STAT1 Signal transducer and activator of transcription in Oryctolagus cuniculus

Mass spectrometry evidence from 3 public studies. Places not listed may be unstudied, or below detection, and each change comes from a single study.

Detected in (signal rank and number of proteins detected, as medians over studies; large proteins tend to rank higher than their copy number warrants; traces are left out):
* heart left ventricle; #590 of 4300 (1 study)
* liver (Oryctolagus cuniculus with Rabbit haemorrhagic disease virus); #620 of 1200 (1 study)

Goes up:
* RHDV infection (32 h) vs uninfected, in liver of New Zealand white rabbits: 1.9× (n=3)